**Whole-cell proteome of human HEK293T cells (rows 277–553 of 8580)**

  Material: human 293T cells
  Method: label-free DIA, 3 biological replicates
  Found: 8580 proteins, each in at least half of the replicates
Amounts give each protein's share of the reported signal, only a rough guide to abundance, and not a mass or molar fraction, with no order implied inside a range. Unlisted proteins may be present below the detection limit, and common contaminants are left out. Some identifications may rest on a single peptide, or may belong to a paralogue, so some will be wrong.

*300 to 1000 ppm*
gene,protein_name
ABCE1,ATP-binding cassette sub-family E member 1
ACAT1,"Acetyl-CoA acetyltransferase, mitochondrial"
ACP1,Low molecular weight phosphotyrosine protein phosphatase
ACTN1,Alpha-actinin-1
ACTN4,Alpha-actinin-4
ADSS2,Adenylosuccinate synthetase isozyme 2
AIFM1,"Apoptosis-inducing factor 1, mitochondrial"
AIMP2,Aminoacyl tRNA synthase complex-interacting multifunctional protein 2
ALDH18A1,Delta-1-pyrroline-5-carboxylate synthase
ALDH4A1,"Delta-1-pyrroline-5-carboxylate dehydrogenase, mitochondrial"
APEX1,DNA repair nuclease/redox regulator APEX1
APRT,Adenine phosphoribosyltransferase
ARHGDIA,Rho GDP-dissociation inhibitor 1
ASNS,Asparagine synthetase [glutamine-hydrolyzing]
ATP5F1C,"ATP synthase F(1) complex subunit gamma, mitochondrial"
AVL9,Late secretory pathway protein AVL9 homolog
BANF1,Barrier-to-autointegration factor
BCCIP,BRCA2 and CDKN1A-interacting protein
BCLAF1,Bcl-2-associated transcription factor 1
BOLA2,BolA-like protein 2
BSG,Basigin
BTF3,Transcription factor BTF3
BUB3,Mitotic checkpoint protein BUB3
CA2,Carbonic anhydrase 2
CAND1,Cullin-associated NEDD8-dissociated protein 1
CAPZA1,F-actin-capping protein subunit alpha-1
CAPZA2,F-actin-capping protein subunit alpha-2
CBX3,Chromobox protein homolog 3
CCT5,T-complex protein 1 subunit epsilon
CCT6A,T-complex protein 1 subunit zeta
CDK1,Cyclin-dependent kinase 1
CDKN2A,Cyclin-dependent kinase inhibitor 2A
CIRBP,Cold-inducible RNA-binding protein
CLIC1,Chloride intracellular channel protein 1
CLNS1A,Methylosome subunit pICln
COX4I1,"Cytochrome c oxidase subunit 4 isoform 1, mitochondrial"
COX5A,"Cytochrome c oxidase subunit 5A, mitochondrial"
COX6B1,Cytochrome c oxidase subunit 6B1
CPNE3,Copine-3
CRACR2A,EF-hand calcium-binding domain-containing protein 4B
CS,"Citrate synthase, mitochondrial"
CSDE1,Cold shock domain-containing protein E1
CSNK2B,Casein kinase II subunit beta
CSTB,Cystatin-B
CTPS1,CTP synthase 1
CYCS,Cytochrome c
DARS1,"Aspartate--tRNA ligase, cytoplasmic"
DBN1,Drebrin
DCTPP1,dCTP pyrophosphatase 1
DDX1,ATP-dependent RNA helicase DDX1
DEK,Protein DEK
DLD,"Dihydrolipoyl dehydrogenase, mitochondrial"
DNAJC7,DnaJ homolog subfamily C member 7
DNAJC8,DnaJ homolog subfamily C member 8
DNMT1,DNA (cytosine-5)-methyltransferase 1
DUT,"Deoxyuridine 5'-triphosphate nucleotidohydrolase, mitochondrial"
DYNC1H1,Cytoplasmic dynein 1 heavy chain 1
DYNLL1,"Dynein light chain 1, cytoplasmic"
EDF1,Endothelial differentiation-related factor 1
EEF1A2,Elongation factor 1-alpha 2
EIF2S3,Eukaryotic translation initiation factor 2 subunit 3
EIF3A,Eukaryotic translation initiation factor 3 subunit A
EIF3D,Eukaryotic translation initiation factor 3 subunit D
EIF3E,Eukaryotic translation initiation factor 3 subunit E
EIF3F,Eukaryotic translation initiation factor 3 subunit F
EIF4A3,Eukaryotic initiation factor 4A-III
EIF4B,Eukaryotic translation initiation factor 4B
EIF4G1,Eukaryotic translation initiation factor 4 gamma 1
EIF4H,Eukaryotic translation initiation factor 4H
ELAVL1,ELAV-like protein 1
EPRS1,Bifunctional glutamate/proline--tRNA ligase
ETF1,Eukaryotic peptide chain release factor subunit 1
ETFB,Electron transfer flavoprotein subunit beta
EWSR1,RNA-binding protein EWS
FANCD2,Fanconi anemia group D2 protein
FASN,Fatty acid synthase
FAU,40S ribosomal protein S30
FBL,rRNA 2'-O-methyltransferase fibrillarin
FDX1,"Adrenodoxin, mitochondrial"
FEN1,Flap endonuclease 1
FEZ2,Fasciculation and elongation protein zeta-2
FKBP1A,Peptidyl-prolyl cis-trans isomerase FKBP1A
FKBP4,Peptidyl-prolyl cis-trans isomerase FKBP4
FLNA,Filamin-A
FUS,RNA-binding protein FUS
GANAB,Neutral alpha-glucosidase AB
GART,Trifunctional purine biosynthetic protein adenosine-3
GCN1,Stalled ribosome sensor GCN1
GLA,Alpha-galactosidase A
GLRX3,Glutaredoxin-3
GOT2,"Aspartate aminotransferase, mitochondrial"
GPI,Glucose-6-phosphate isomerase
GSPT1,Eukaryotic peptide chain release factor GTP-binding subunit ERF3A
GTF2I,General transcription factor II-I
HADHB,"Trifunctional enzyme subunit beta, mitochondrial"
HDGF,Hepatoma-derived growth factor
HDGFL2,Hepatoma-derived growth factor-related protein 2
HINT1,Adenosine 5'-monophosphoramidase HINT1
HMGB2,High mobility group protein B2
HMGN3,High mobility group nucleosome-binding domain-containing protein 3
HNRNPH3,Heterogeneous nuclear ribonucleoprotein H3
HNRNPR,Heterogeneous nuclear ribonucleoprotein R
HSD17B10,3-hydroxyacyl-CoA dehydrogenase type-2
HSPH1,Heat shock protein 105 kDa
HYOU1,Hypoxia up-regulated protein 1
IARS1,"Isoleucine--tRNA ligase, cytoplasmic"
IDH1,Isocitrate dehydrogenase [NADP] cytoplasmic
ILF2,Interleukin enhancer-binding factor 2
IRS4,Insulin receptor substrate 4
JPT2,Jupiter microtubule associated homolog 2
KHDRBS1,"KH domain-containing, RNA-binding, signal transduction-associated protein 1"
KIF5B,Kinesin-1 heavy chain
LCLAT1,Lysocardiolipin acyltransferase 1
LMAN2,Vesicular integral-membrane protein VIP36
LMNB1,Lamin-B1
LRPPRC,"Leucine-rich PPR motif-containing protein, mitochondrial"
LRRC59,Leucine-rich repeat-containing protein 59
LTA4H,Leukotriene A-4 hydrolase
LUC7L2,Putative RNA-binding protein Luc7-like 2
MARCKSL1,MARCKS-related protein
MATR3,Matrin-3
MCM2,DNA replication licensing factor MCM2
MCM3,DNA replication licensing factor MCM3
MCM4,DNA replication licensing factor MCM4
MTHFD1,"C-1-tetrahydrofolate synthase, cytoplasmic"
MTHFD1L,"Monofunctional C1-tetrahydrofolate synthase, mitochondrial"
MTPN,Myotrophin
NAP1L4,Nucleosome assembly protein 1-like 4
NOP2,28S rRNA (cytosine(4447)-C(5))-methyltransferase
NPM3,Nucleoplasmin-3
NUDC,Nuclear migration protein nudC
NUDT5,ADP-sugar pyrophosphatase
NUP93,Nuclear pore complex protein Nup93
OAT,"Ornithine aminotransferase, mitochondrial"
OLA1,Obg-like ATPase 1
PAFAH1B2,Platelet-activating factor acetylhydrolase IB subunit alpha2
PARK7,Parkinson disease protein 7
PCYOX1,Prenylcysteine oxidase 1
PDIA4,Protein disulfide-isomerase A4
PEDS1-UBE2V1,HCG2044781
PHB2,Prohibitin-2
PIH1D1,PIH1 domain-containing protein 1
PIN1,Peptidyl-prolyl cis-trans isomerase NIMA-interacting 1
PLS3,Plastin-3
POLE,DNA polymerase epsilon catalytic subunit A
PPP1CA,Serine/threonine-protein phosphatase PP1-alpha catalytic subunit
PPP2CB,Serine/threonine-protein phosphatase 2A catalytic subunit beta isoform
PPP2R1A,Serine/threonine-protein phosphatase 2A 65 kDa regulatory subunit A alpha isoform
PRDX5,"Peroxiredoxin-5, mitochondrial"
PRKDC,DNA-dependent protein kinase catalytic subunit
PRMT1,Protein arginine N-methyltransferase 1
PRPF19,Pre-mRNA-processing factor 19
PRRC2C,Protein PRRC2C
PSAT1,Phosphoserine aminotransferase
PSMA3,Proteasome subunit alpha type-3
PSMA4,Proteasome subunit alpha type-4
PSMA5,Proteasome subunit alpha type-5
PSMA7,Proteasome subunit alpha type-7
PSMB1,Proteasome subunit beta type-1
PSMB6,Proteasome subunit beta type-6
PSMC2,26S proteasome regulatory subunit 7
PSMC5,26S proteasome regulatory subunit 8
PSMD6,26S proteasome non-ATPase regulatory subunit 6
PSMD7,26S proteasome non-ATPase regulatory subunit 7
PTMA,Prothymosin alpha
QARS1,Glutamine--tRNA ligase
RAB11B,Ras-related protein Rab-11B
RAB5C,Ras-related protein Rab-5C
RARS1,"Arginine--tRNA ligase, cytoplasmic"
RB1,Retinoblastoma-associated protein
RBBP4,Histone-binding protein RBBP4
RBM14,RNA-binding protein 14
RBM3,RNA-binding protein 3
RBM39,RNA-binding protein 39
RBM4,RNA-binding protein 4
RBMX,"RNA-binding motif protein, X chromosome"
RCC2,Protein RCC2
RIC1,Guanine nucleotide exchange factor subunit RIC1
RNPEPL1,Aminopeptidase RNPEPL1
RPA3,Replication protein A 14 kDa subunit
RPL13A,Large ribosomal subunit protein uL13
RPL23A,Large ribosomal subunit protein uL23
RPL27,Large ribosomal subunit protein eL27
RPL28,Large ribosomal subunit protein eL28
RPL29,Large ribosomal subunit protein eL29
RPL30,Large ribosomal subunit protein eL30
RPL32,Large ribosomal subunit protein eL32
RPL34,Large ribosomal subunit protein eL34
RPL35,Large ribosomal subunit protein uL29
RPL35A,Large ribosomal subunit protein eL33
RPL36A,Large ribosomal subunit protein eL42
RPN1,Dolichyl-diphosphooligosaccharide--protein glycosyltransferase subunit 1
RPN2,Dolichyl-diphosphooligosaccharide--protein glycosyltransferase subunit 2
RPS10,Small ribosomal subunit protein eS10
RPS16,Small ribosomal subunit protein uS9
RPS17,Small ribosomal subunit protein eS17
RPS24,Small ribosomal subunit protein eS24
RPS26,Small ribosomal subunit protein eS26
RPS27L,Ribosomal protein eS27-like
RRP12,RRP12-like protein
RSL1D1,Ribosomal L1 domain-containing protein 1
RTCB,RNA-splicing ligase RtcB homolog
RTRAF,"RNA transcription, translation and transport factor protein"
RUVBL1,RuvB-like 1
RUVBL2,RuvB-like 2
SAFB,Scaffold attachment factor B1
SARNP,SAP domain-containing ribonucleoprotein
SARS1,"Serine--tRNA ligase, cytoplasmic"
SEC23A,Protein transport protein Sec23A
SF3B1,Splicing factor 3B subunit 1
SF3B2,Splicing factor 3B subunit 2
SF3B3,Splicing factor 3B subunit 3
SF3B6,Splicing factor 3B subunit 6
SFXN1,Sideroflexin-1
SHMT2,"Serine hydroxymethyltransferase, mitochondrial"
SKP1,S-phase kinase-associated protein 1
SLC25A3,Solute carrier family 25 member 3
SLIRP,"SRA stem-loop-interacting RNA-binding protein, mitochondrial"
SMC1A,Structural maintenance of chromosomes protein 1A
SNRNP70,U1 small nuclear ribonucleoprotein 70 kDa
SNRPA,U1 small nuclear ribonucleoprotein A
SNRPA1,U2 small nuclear ribonucleoprotein A'
SNRPB,Small nuclear ribonucleoprotein-associated proteins B and B'
SNRPD2,Small nuclear ribonucleoprotein Sm D2
SNRPG,Small nuclear ribonucleoprotein G
SRM,Spermidine synthase
SRP9,Signal recognition particle 9 kDa protein
SRRM2,Serine/arginine repetitive matrix protein 2
SRSF10,Serine/arginine-rich splicing factor 10
SRSF2,Serine/arginine-rich splicing factor 2
SRSF6,Serine/arginine-rich splicing factor 6
SRSF7,Serine/arginine-rich splicing factor 7
SRSF9,Serine/arginine-rich splicing factor 9
SSBP1,"Single-stranded DNA-binding protein, mitochondrial"
SSRP1,FACT complex subunit SSRP1
ST13,Hsc70-interacting protein
STMN1,Stathmin
STOML2,"Stomatin-like protein 2, mitochondrial"
SUMO1,Small ubiquitin-related modifier 1
SUPT16H,FACT complex subunit SPT16
TARS1,"Threonine--tRNA ligase 1, cytoplasmic"
TBCA,Tubulin-specific chaperone A
TCP1,T-complex protein 1 subunit alpha
THOC3,THO complex subunit 3
TMA7,Translation machinery-associated protein 7
TMEM135,Transmembrane protein 135
TMSB10,Thymosin beta-10
TMX1,Thioredoxin-related transmembrane protein 1
TNPO1,Transportin-1
TOP1,DNA topoisomerase 1
TOP2B,DNA topoisomerase 2-beta
TP53I3,Quinone oxidoreductase PIG3
TPM3,Tropomyosin alpha-3 chain
TPT1,Translationally-controlled tumor protein
TRA2B,Transformer-2 protein homolog beta
TRAP1,"Heat shock protein 75 kDa, mitochondrial"
TUBA1C,Tubulin alpha-1C chain
TUBB2A,Tubulin beta-2A chain
TUBB8,Tubulin beta-8 chain
TUFM,"Elongation factor Tu, mitochondrial"
TXNDC17,Thioredoxin domain-containing protein 17
U2AF1,Splicing factor U2AF 35 kDa subunit
UBA1,Ubiquitin-like modifier-activating enzyme 1
UBE2I,SUMO-conjugating enzyme UBC9
UBE2L3,Ubiquitin-conjugating enzyme E2 L3
UBE2M,NEDD8-conjugating enzyme Ubc12
UQCRC1,"Cytochrome b-c1 complex subunit 1, mitochondrial"
UQCRFS1,"Cytochrome b-c1 complex subunit Rieske, mitochondrial"
VCL,Vinculin
VCP,Transitional endoplasmic reticulum ATPase
VDAC1,Non-selective voltage-gated ion channel VDAC1
VDAC2,Non-selective voltage-gated ion channel VDAC2
VDAC3,Non-selective voltage-gated ion channel VDAC3
XRCC5,X-ray repair cross-complementing protein 5
YWHAB,14-3-3 protein beta/alpha
YWHAQ,14-3-3 protein theta
ZNF207,BUB3-interacting and GLEBS motif-containing protein ZNF207